Mus musculus Ankrd34a – Ankyrin repeat domain 34A

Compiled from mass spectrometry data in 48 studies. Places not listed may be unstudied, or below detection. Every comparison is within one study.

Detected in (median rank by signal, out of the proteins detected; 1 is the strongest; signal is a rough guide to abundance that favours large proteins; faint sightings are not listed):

- prefrontal cortex [rank 2700 of 6300 (2 studies, 2600 to 2900)]
- brain [rank 2800 of 6600 (13 studies, middle half 2700 to 3500)]
- cerebral cortex [rank 2800 of 6700 (6 studies, 2200 to 4000)]
- hippocampus [rank 2900 of 6700 (11 studies, middle half 2800 to 3400)]
- olfactory bulb [rank 2600 of 5200 (2 studies, 1800 to 3500)]
- cortex [rank 2800 of 5400 (2 studies, 2600 to 3100)]
- thalamus [rank 3600 of 8800 (1 study)]
- hypothalamus [rank 3100 of 6300 (3 studies, 2600 to 3500)]
- cortical neurons [rank 3900 of 8600 (1 study)]
- nucleus accumbens [rank 3200 of 5400 (1 study)]
- dentate gyrus [rank 3100 of 4700 (1 study)]
- hippocampal neurons [rank 4000 of 8000 (1 study)]
- striatum [rank 3600 of 6500 (3 studies, 3200 to 3800)]
- primary neurons [rank 4600 of 9200 (1 study)]
- cerebellum [rank 4200 of 6600 (3 studies, 4200 to 4400)]
- liver [rank 6900 of 11000 (1 study)]
- kidney [rank 7200 of 11000 (1 study)]

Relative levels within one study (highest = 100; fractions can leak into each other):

- brain 100, liver 20, kidney 18

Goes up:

- brain of C57BL/6J mice; 4 weeks vs 1 week of age: 1.8-fold (n=9)

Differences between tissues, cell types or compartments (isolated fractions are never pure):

- Mus musculus; cerebellum vs frontal cortex: 1.7-fold lower (n=8)
- Mus musculus; kidney vs brain: 5.7-fold lower (n=2)
- Mus musculus; liver vs brain: 5-fold lower (n=2)

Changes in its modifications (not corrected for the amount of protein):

- S391 phosphorylation (B2RW11): ULK1/ULK2 double knockout mouse embryonic fibroblasts; human ULK1 re-expression vs vector control, both starved in HBSS: 2.6-fold higher (n=5)
- S391 phosphorylation (B2RW11): mouse embryonic stem cells grown in SILAC medium; etoposide (0.5 µM, 4 h) vs untreated: 1.6-fold lower (n=2)
- S391 phosphorylation (B2RW11): cultured hippocampal neurons from mouse embryos (DIV21); high KCl (56 mM, 5 min) vs low KCl (5.6 mM, 5 min): 2.5-fold lower (n=4)
- S460 phosphorylation (B2RW11): brain (anterior left hemisphere) of mice; P301S (PS19) tauopathy model vs wild type: 2.3-fold higher (n=4)
- S460 phosphorylation (B2RW11): ULK1/ULK2 double knockout mouse embryonic fibroblasts; human ULK1 re-expression vs vector control, both starved in HBSS: 2.3-fold higher (n=5)
- S472 phosphorylation (B2RW11): ULK1/ULK2 double knockout mouse embryonic fibroblasts; human ULK1 re-expression vs vector control, both starved in HBSS: 2.4-fold higher (n=5)
- S486 phosphorylation (B2RW11): brain (anterior left hemisphere) of mice; P301S (PS19) tauopathy model vs wild type: 1.9-fold higher (n=4)
- S486 phosphorylation (B2RW11): hippocampus of adult male C57BL/6N mice; pilocarpine-induced status epilepticus vs mock treatment, both 4 h after, diazepam given to both: 1.6-fold lower (n=4)